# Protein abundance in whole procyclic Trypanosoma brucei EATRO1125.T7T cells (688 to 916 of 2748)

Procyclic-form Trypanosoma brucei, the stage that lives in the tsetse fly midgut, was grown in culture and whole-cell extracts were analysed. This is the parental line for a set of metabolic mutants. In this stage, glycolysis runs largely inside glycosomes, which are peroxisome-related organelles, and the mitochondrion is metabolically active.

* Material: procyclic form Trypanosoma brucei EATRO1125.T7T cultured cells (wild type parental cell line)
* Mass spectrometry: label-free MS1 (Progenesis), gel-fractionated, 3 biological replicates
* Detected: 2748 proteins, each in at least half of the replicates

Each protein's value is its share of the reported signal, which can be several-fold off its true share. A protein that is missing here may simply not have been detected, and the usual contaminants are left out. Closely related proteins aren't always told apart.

| id | protein | abundance (ppm) |
| --- | --- | --- |
| Tb927.10.12180:mRNA-p1 | hypothetical protein, conserved | 120 |
| Tb927.8.2460:mRNA-p1 | hypothetical protein, conserved | 120 |
| Tb927.11.14330:mRNA-p1 | HECT-domain (ubiquitin-transferase), putative | 120 |
| Tb927.9.13490:mRNA-p1 | metallo-peptidase, Clan MG, Family M24 | 120 |
| Tb927.9.9060:mRNA-p1 | Lsm12 protein, putative | 120 |
| Tb927.2.4550:mRNA-p1 | 2'-O-ribose RNA methyltransferase SPB1 homolog | 120 |
| Tb927.7.2100:mRNA-p1 | GMP synthase [glutamine-hydrolysing] | 120 |
| Tb927.9.13785:mRNA-p1 | kinetoplastid membrane protein 11-5 | 120 |
| Tb927.11.8910:mRNA-p1 | NADH-ubiquinone oxidoreductase B16.6 subunit | 120 |
| Tb927.2.5270:mRNA-p1 | dynein heavy chain, putative | 120 |
| Tb927.10.4000:mRNA-p1 | methylglutaconyl-CoA hydratase, mitochondrial precursor, putative | 120 |
| Tb927.9.4520:mRNA-p1 | Mitochondrial-processing peptidase subunit beta | 120 |
| Tb927.9.8000:mRNA-p1 | ubiquitin-protein ligase, putative | 120 |
| Tb927.6.4130:mRNA-p1 | succinate dehydrogenase subunit 3 | 120 |
| TB927.1.2260 | small myristoylated protein 1-2 | 120 |
| Tb927.6.4090:mRNA-p1 | chaperonin HSP60, mitochondrial precursor, putative | 120 |
| Tb927.8.7040:mRNA-p1 | hypothetical protein, conserved | 110 |
| Tb927.11.7350:mRNA-p1 | Histone H2B variant V | 110 |
| Tb927.5.1470:mRNA-p1 | NADH-cytochrome b5 reductase, putative | 110 |
| Tb927.11.16830:mRNA-p1 | Rab-like 5, small G protein | 110 |
| Tb927.10.10280:mRNA-p1 | microtubule-associated protein, putative | 110 |
| Tb927.9.11050:mRNA-p1 | 4E-interacting protein, putative | 110 |
| Tb927.9.6560:mRNA-p1 | NAK family pseudokinase, putative | 110 |
| Tb927.10.4280:mRNA-p1 | ubiquinol-cytochrome c reductase complex 14 kda protein | 110 |
| Tb927.7.3980:mRNA-p1 | tc40 antigen-like | 110 |
| Tb927.8.1510:mRNA-p1 | ATP-dependent RNA helicase DBP2B, putative | 110 |
| Tb927.6.2280:mRNA-p1 | prefoldin subunit, putative | 110 |
| Tb927.11.3580:mRNA-p1 | Thiamin pyrophosphokinase, vitamin B1 binding domain containing protein, putative | 110 |
| Tb927.9.10400:mRNA-p1 | hypothetical protein, conserved | 110 |
| Tb927.9.13440:mRNA-p1 | Flagellar Member 5 | 110 |
| Tb927.10.3650:mRNA-p1 | NADH-dependent fumarate reductase | 110 |
| Tb927.8.4430:mRNA-p1 | uridine phosphorylase | 110 |
| Tb927.9.9670:mRNA-p1 | proteasome alpha 1 subunit, putative | 110 |
| Tb927.11.190:mRNA-p1 | elongation factor, putative | 110 |
| Tb927.6.620:mRNA-p1 | hypothetical protein, conserved | 110 |
| Tb927.10.9810:mRNA-p1 | hypothetical protein, conserved | 110 |
| Tb927.7.2240:mRNA-p1 | hypothetical protein, conserved | 110 |
| Tb927.11.3310:mRNA-p1 | ubiquitin-conjugating enzyme, putative | 110 |
| Tb927.7.2390:mRNA-p1 | Tripartite attachment complex protein 102 | 110 |
| Tb927.7.2550:mRNA-p1 | proteasome regulatory ATPase subunit 5 | 110 |
| Tb927.9.7720:mRNA-p1 | predicted tetratricopeptide repeat protein | 110 |
| Tb927.6.1530:mRNA-p1 | Glutamine amidotransferase class-I, putative | 110 |
| Tb927.7.4060:mRNA-p1 | cysteine peptidase, Clan CA, family C2, putative | 110 |
| Tb927.6.2230:mRNA-p1 | RGG protein | 110 |
| Tb927.10.4450:mRNA-p1 | stress-inducible protein STI1-like, putative | 110 |
| Tb927.5.3170:mRNA-p1 | ribose-phosphate pyrophosphokinase, putative | 110 |
| Tb927.8.5640:mRNA-p1 | putative succinate dehydrogenase subunit | 110 |
| Tb927.7.2400:mRNA-p1 | tyrosyl-tRNA synthetase, putative | 110 |
| Tb11.v5.0162.1-p1 | proteasome beta 6 subunit | 110 |
| Tb927.4.3500:mRNA-p1 | Amastin surface glycoprotein, putative | 110 |
| Tb927.11.15420:mRNA-p1 | eukaryotic translation initiation factor 3 subunit k | 110 |
| Tb927.8.4500:mRNA-p1 | Eukaryotic translation initiation factor 4 gamma 5 | 100 |
| Tb927.11.13125:mRNA-p1 | cytochrome oxidase subunit X | 100 |
| Tb927.5.1460:mRNA-p1 | Possible lysine decarboxylase, putative | 100 |
| Tb927.11.10780:mRNA-p1 | Voltage-dependent anion channel, putative | 100 |
| Tb927.3.1820:mRNA-p1 | mitochondrial RNA binding complex 1 subunit | 100 |
| Tb927.8.7400:mRNA-p1 | RNA polymerase IIA largest subunit | 100 |
| Tb927.7.4700:mRNA-p1 | WD domain, G-beta repeat, putative | 100 |
| Tb927.4.470:mRNA-p1 | snoRNP protein GAR1, putative | 100 |
| Tb927.3.5370:mRNA-p1 | hypothetical protein, conserved | 100 |
| Tb927.10.10610:mRNA-p1 | protein tyrosine phosphatase, putative | 100 |
| Tb927.11.3300:mRNA-p1 | Spindle assembly abnormal 4 | 100 |
| TB927.1.4420 | ABC transporter, putative | 100 |
| Tb927.11.1540:mRNA-p1 | isovaleryl-CoA dehydrogenase | 100 |
| Tb927.7.280:mRNA-p1 | cyclophilin-type peptidyl-prolyl cis-trans isomerase, putative | 100 |
| Tb927.1.190:pseudogenic_transcript-p1 | retrotransposon hot spot protein (RHS, pseudogene), putative | 100 |
| Tb927.9.9630:mRNA-p1 | TPR repeat/Tetratricopeptide repeat, putative | 100 |
| Tb927.1.3830:mRNA-p1 | glucose-6-phosphate isomerase, glycosomal | 100 |
| Tb927.7.5970:mRNA-p1 | protein associated with differentiation 5, putative | 100 |
| Tb927.11.260:mRNA-p1 | Putative intraflagellar transport protein F6 | 100 |
| Tb927.9.3440:mRNA-p1 | cyclophilin type peptidyl-prolyl cis-trans isomerase, putative | 100 |
| Tb927.10.12040:mRNA-p1 | mitogen-activated protein kinase 11, putative | 100 |
| Tb927.5.440:mRNA-p1 | trans-sialidase, putative | 100 |
| Tb927.7.6910:mRNA-p1 | Phosphatidylinositol 4-phosphate 5-kinase, putative | 100 |
| Tb927.11.4610:mRNA-p1 | protein kinase A regulatory subunit | 100 |
| Tb927.8.4950:mRNA-p1 | Kinesin Localized to the Ingressing Furrow | 99 |
| Tb927.6.1860:mRNA-p1 | conserved protein | 99 |
| Tb927.5.4480:mRNA-p1 | paraflagellar rod component par4, putative | 99 |
| Tb927.2.1180:mRNA-p1 | retrotransposon hot spot protein 3 (RHS3), putative | 99 |
| Tb927.10.2620:mRNA-p1 | CS domain containing protein, putative | 99 |
| Tb927.8.7410:mRNA-p1 | calreticulin, putative | 98 |
| Tb927.10.510:mRNA-p1 | Present in the outer mitochondrial membrane proteome 19 | 98 |
| Tb927.5.2530:mRNA-p1 | RNA cytidine acetyltransferase | 98 |
| Tb927.5.1660:mRNA-p1 | pyruvate dehydrogenase phosphatase, putative | 98 |
| Tb927.4.590:mRNA-p1 | PQQ-like domain/Protein of unknown function (DUF1620), putative | 98 |
| Tb927.2.4400:mRNA-p1 | SSU ribosomal protein, mitochondrial, putative | 98 |
| Tb927.5.4020:mRNA-p1 | hypothetical protein | 98 |
| Tb927.10.5760:mRNA-p1 | adenylate kinase, putative | 97 |
| Tb927.8.4050:mRNA-p1 | FLA1-binding protein | 97 |
| Tb927.11.7210:mRNA-p1 | eukaryotic translation initiation factor 2-alpha kinase 1, putative | 97 |
| Tb927.11.1560:mRNA-p1 | 1,2-Dihydroxy-3-keto-5-methylthiopentene dioxygenase, putative | 97 |
| Tb927.5.3090:mRNA-p1 | Mitochondrial ATP synthase subunit, putative | 97 |
| Tb927.9.7670:mRNA-p1 | hypothetical protein, conserved | 96 |
| Tb927.9.2590:mRNA-p1 | hypothetical protein, conserved | 96 |
| Tb927.8.6080:mRNA-p1 | Glycerophosphoryl diester phosphodiesterase family, putative | 96 |
| Tb927.11.13230:mRNA-p1 | VAMP-associated protein, putative | 96 |
| Tb927.11.10990:mRNA-p1 | methylthioribose-1-phosphate isomerase, putative | 96 |
| Tb927.10.13670:mRNA-p1 | serine/threonine protein phosphatase 5 | 95 |
| Tb927.9.8760:mRNA-p1 | hypothetical protein, conserved | 95 |
| Tb927.9.12110:mRNA-p1 | 6-phosphogluconate dehydrogenase, decarboxylating | 95 |
| Tb927.2.5980:mRNA-p1 | chaperone protein ClpB1, putative | 94 |
| Tb927.4.2600:mRNA-p1 | SUMO-interacting motif-containing protein | 94 |
| Tb927.3.3410:mRNA-p1 | aspartyl aminopeptidase, putative | 94 |
| Tb927.10.14150:mRNA-p1 | nuclear segregation protein, putative | 94 |
| Tb927.10.14470:mRNA-p1 | intraflagellar transport protein 140 | 93 |
| Tb927.7.840:mRNA-p1 | Mitochondrial ATP synthase subunit, putative | 93 |
| Tb927.11.14100:mRNA-p1 | Double RNA-binding domain containing protein 4 | 93 |
| Tb927.3.4600:mRNA-p1 | hypothetical protein, conserved | 93 |
| Tb927.9.1600:mRNA-p1 | hypothetical protein, conserved | 93 |
| Tb927.3.3690:mRNA-p1 | flagellar radial spoke protein-like, putative | 93 |
| Tb927.10.13180:mRNA-p1 | Nrap protein, putative | 92 |
| Tb927.8.6440:mRNA-p1 | RNA-binding protein, putative | 92 |
| Tb927.11.7380:mRNA-p1 | glycerol-3-phosphate dehydrogenase (FAD-dependent), mitochondrial | 92 |
| TB927.1.1240 | cytidine triphosphate synthase, putative | 92 |
| Tb927.3.5520:mRNA-p1 | 26S proteasome regulatory non-ATPase subunit | 92 |
| Tb927.8.7950:mRNA-p1 | Flagellar Member 4 | 92 |
| Tb927.11.3740:mRNA-p1 | proteasome regulatory ATPase subunit 2 | 92 |
| Tb927.7.3120:mRNA-p1 | small nuclear ribonucleoprotein SmD1 | 92 |
| Tb927.8.3380:mRNA-p1 | succinate dehydrogenase iron-sulfur subunit | 91 |
| Tb927.10.280:mRNA-p1 | cytochrome oxidase subunit VI | 91 |
| Tb927.5.4500:mRNA-p1 | ras-like small GTPase, putative | 91 |
| GSK3 | Glycogen synthase kinase 3 | 90 |
| Tb927.2.3080:mRNA-p1 | cytochrome b5-dependent oleate desaturase | 90 |
| Tb927.7.2330:mRNA-p1 | Protein of unknown function (DUF1663), putative | 89 |
| Tb927.7.2590:mRNA-p1 | prefoldin, putative | 89 |
| Tb927.11.800:mRNA-p1 | prefoldin subunit, putative | 89 |
| Tb927.10.14490:mRNA-p1 | hypothetical protein, conserved | 89 |
| Tb927.9.9940:mRNA-p1 | parkin coregulated gene protein | 89 |
| Tb927.11.2250:mRNA-p1 | conserved protein, unknown function | 89 |
| Tb927.11.4460:mRNA-p1 | ALBA-Domain Protein | 88 |
| Tb927.9.9860:mRNA-p1 | 170 kDa glucose-regulated protein, putative | 88 |
| Tb927.11.15150:mRNA-p1 | 1-acyl-sn-glycerol-3-phosphate acyltransferase, putative | 88 |
| Tb927.3.3560:mRNA-p1 | U-box domain containing protein, putative | 88 |
| Tb927.11.5180:mRNA-p1 | hypothetical protein, conserved | 87 |
| Tb927.2.4090:mRNA-p1 | signal recognition particle receptor beta subunit, putative | 87 |
| Tb927.7.4480:mRNA-p1 | adenosine 5'-monophosphoramidase, putative | 87 |
| Tb927.10.8170:mRNA-p1 | Nucleoporin NUP144 | 87 |
| Tb927.10.240:mRNA-p1 | peroxin 14, putative | 87 |
| TB927.1.860 | transmembrane protein, putative | 86 |
| Tb927.10.14500:mRNA-p1 | hypothetical protein, conserved | 86 |
| Tb927.10.6640:mRNA-p1 | transmembrane emp24 domain-containing protein | 86 |
| Tb927.8.3770:mRNA-p1 | Mitogen-activated protein kinase 10, putative | 86 |
| Tb927.9.7470:mRNA-p1 | purine nucleoside transporter | 86 |
| Tb927.6.1870:mRNA-p1 | Eukaryotic translation initiation factor 4E-4 | 85 |
| Tb927.4.420:mRNA-p1 | phosphatidylinositol 4-kinase, putative | 85 |
| Tb927.5.2700:mRNA-p1 | otubain cysteine peptidase, Clan CA, family C65, putative | 85 |
| Tb927.11.12230:mRNA-p1 | ATP-dependent protease ATPase subunit HslU2 | 85 |
| Tb927.7.3050:mRNA-p1 | Mitochondrial SSU ribosomal protein, putative | 84 |
| Tb927.11.3380:mRNA-p1 | Ran-binding protein 1, putative | 84 |
| Tb927.3.3940:mRNA-p1 | RNA-binding protein, putative | 84 |
| Tb927.8.4280:mRNA-p1 | nuclear transport factor 2, putative | 84 |
| Tb927.2.5060:mRNA-p1 | GTP binding protein, putative | 83 |
| Tb927.10.390:mRNA-p1 | DUF2407 ubiquitin-like domain containing protein, putative | 83 |
| Tb927.8.1960:mRNA-p1 | CCR4-NOT transcription complex subunit 11 | 83 |
| Tb927.8.3660:mRNA-p1 | protein transport protein SEC23 | 83 |
| Tb927.10.15250:mRNA-p1 | paraflagellar rod component, putative | 82 |
| Tb927.10.3520:mRNA-p1 | protease regulatory ATPase subunit 4 | 82 |
| Tb927.2.1810:mRNA-p1 | chromatin-remodeling complex atpase chain iswi | 82 |
| Tb927.10.9820:mRNA-p1 | mitochondrial intermediate peptidase | 82 |
| Tb927.11.14120:mRNA-p1 | phenylalanyl-tRNA synthetase alpha chain, putative | 82 |
| Tb927.11.14160:mRNA-p1 | Alpha/beta hydrolase family, putative | 82 |
| Tb927.11.14300:mRNA-p1 | Dynein intermediate chain, axonemal | 82 |
| Tb927.10.9740:mRNA-p1 | Regulatory particle triple-A ATPase subunit 6 | 82 |
| Tb927.6.4500:mRNA-p1 | conserved repeat domain containing protein, putative | 82 |
| Tb927.5.1700:mRNA-p1 | replication Factor A 28 kDa subunit, putative | 81 |
| Tb927.9.15060:mRNA-p1 | rRNA processing protein, putative | 81 |
| Tb927.10.15360:mRNA-p1 | hypothetical protein, conserved | 81 |
| Tb927.10.10830:mRNA-p1 | RGG-containing protein 2 | 81 |
| Tb927.5.4380:mRNA-p1 | Kinetoplastid-specific Protein Phosphatase 1 | 80 |
| Tb927.10.1630:mRNA-p1 | atp-binding cassette sub-family e member 1 | 80 |
| Tb927.11.3500:mRNA-p1 | Dpy-30 motif containing protein, putative | 80 |
| Tb927.10.14980:mRNA-p1 | intraflagellar transport protein 52 | 80 |
| Tb927.2.1210:mRNA-p1 | retrotransposon hot spot protein 4 (RHS4), putative | 79 |
| Tb927.8.2210:mRNA-p1 | pteridine reductase 1 | 79 |
| Tb927.9.4190:mRNA-p1 | fatty acyl CoA syntetase 1 | 79 |
| Tb927.9.4080:mRNA-p1 | Stumpy formation signalling pathway protein, putative | 79 |
| Tb927.9.7830:mRNA-p1 | tRNA import complex component, putative | 78 |
| Tb927.6.2550:mRNA-p1 | RNA-binding protein, putative | 78 |
| Tb927.3.4840:mRNA-p1 | ubiquitin carboxyl-terminal hydrolase, putative | 78 |
| Tb927.5.3250.1:mRNA-p1 | hypothetical protein, conserved | 78 |
| Tb927.7.2190:mRNA-p1 | translocon-associated protein (TRAP), alpha subunit, putative | 78 |
| Tb927.3.1920:mRNA-p1 | General negative regulator of transcription subunit 5 | 78 |
| Tb927.3.1670:mRNA-p1 | hypothetical protein, conserved | 78 |
| Tb927.6.3090:mRNA-p1 | microtubule associated protein xmap215 | 78 |
| Tb927.5.2960:mRNA-p1 | phosphoribosylpyrophosphate synthetase, putative | 77 |
| Tb927.11.4210:mRNA-p1 | U-box domain containing protein, putative | 77 |
| Tb927.11.3750:mRNA-p1 | NADH-cytochrome b5 reductase, putative | 77 |
| Tb927.4.2880:mRNA-p1 | Nucleoporin NUP225 | 77 |
| Tb927.9.10890:mRNA-p1 | Regulatory subunit of type II PKA R-subunit, putative | 77 |
| Tb927.9.14430:mRNA-p1 | Casein kinase II | 77 |
| Tb927.11.15990:mRNA-p1 | Nucleoporin NUP109 | 77 |
| Tb927.6.600:mRNA-p1 | ccr4-not transcription complex subunit | 77 |
| Tb927.6.5040:mRNA-p1 | ribosomal protein L15, putative | 76 |
| Tb927.11.7600:mRNA-p1 | hypothetical protein, conserved | 76 |
| Tb927.3.1410:mRNA-p1 | cytochrome oxidase subunit VII | 76 |
| Tb927.11.1670:mRNA-p1 | cysteine desulfurase | 76 |
| Tb927.11.6510:mRNA-p1 | 40S ribosomal protein S21, putative | 76 |
| Tb927.11.11900:mRNA-p1 | Coatomer subunit gamma | 76 |
| Tb927.6.3670:mRNA-p1 | paraflagellar rod component, putative | 76 |
| Tb927.11.13670:mRNA-p1 | hypothetical protein, conserved | 75 |
| Tb927.9.6250:mRNA-p1 | arginine kinase | 75 |
| Tb927.11.14900:mRNA-p1 | coatomer subunit epsilon | 75 |
| Tb927.8.1860:mRNA-p1 | pitrilysin-like metalloprotease | 75 |
| Tb927.10.13710:mRNA-p1 | Activator of Hsp90 ATPase, N-terminal/Activator of Hsp90 ATPase homolog 1-like protein, putative | 75 |
| Tb927.11.8770:mRNA-p1 | ATP-dependent RNA helicase FAL1, putative | 74 |
| Tb927.5.950:mRNA-p1 | monothiol glutaredoxin, putative | 74 |
| Tb11.v5.0624.1-p1 | retrotransposon hot spot protein (PHS), putative | 74 |
| TB927.1.2230 | small myristoylated protein 1-1 | 74 |
| Tb927.10.9750:mRNA-p1 | ubiquitin-protein ligase, putative | 74 |
| Tb927.11.10070:mRNA-p1 | Bromodomain, putative | 73 |
| Tb927.6.1550:mRNA-p1 | Leucine-rich repeat, ribonuclease inhibitor subtype domain-containing protein | 73 |
| Tb927.11.3270:mRNA-p1 | squalene monooxygenase, putative | 73 |
| Tb927.8.6450:mRNA-p1 | inhibitor of cysteine peptidase | 73 |
| Tb927.9.6460:mRNA-p1 | hypothetical protein, conserved | 73 |
| Tb927.8.5200:mRNA-p1 | Mitochondrial SSU ribosomal protein, putative | 72 |
| Tb927.10.15530:mRNA-p1 | ABC transport system ATP-binding protein, putative | 72 |
| Tb927.9.8820:mRNA-p1 | hypothetical protein, conserved | 72 |
| Tb927.11.4920:mRNA-p1 | hypothetical protein, conserved | 72 |
| Tb927.9.14480:mRNA-p1 | dynein-associated protein, putative | 72 |
| Tb927.10.13730:mRNA-p1 | 60S ribosomal protein L7, putative | 72 |
| Tb927.9.8410:mRNA-p1 | chaperone protein DnaJ, putative | 72 |
| TB927.1.3110 | soluble N-ethylmaleimide sensitive factor (NSF) attachment protein, putative | 72 |
| Tb927.3.2090:mRNA-p1 | Xaa-Pro aminopeptidase, putative | 72 |
| Tb927.8.1740:mRNA-p1 | Mitochondrial import inner membrane translocase subunit TIM62 | 71 |
| Tb927.11.7470:mRNA-p1 | hypothetical protein, conserved | 71 |
| Tb927.6.2940:mRNA-p1 | phosphopantothenoylcysteine decarboxylase, putative | 71 |
| Tb927.4.4620:mRNA-p1 | cytochrome oxidase subunit VIII | 71 |
| Tb927.10.9430:mRNA-p1 | phosphoribosylpyrophosphate synthetase, putative | 71 |
| Tb927.2.5810:mRNA-p1 | Holliday-junction resolvase-like of SPT6/SH2 domain containing protein, putative | 71 |